## Os02g0170100 (Glycine cleavage system H protein) in Oryza sativa

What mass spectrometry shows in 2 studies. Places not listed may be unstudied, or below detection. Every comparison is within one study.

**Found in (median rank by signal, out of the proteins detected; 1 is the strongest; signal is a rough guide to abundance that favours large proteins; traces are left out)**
- shoot [#680 of 4300 (1 study)]
- shoot (Oryza sativa with Rhizoctonia solani) [#730 of 4300 (1 study)]
- seedling [#980 of 4200 (1 study)]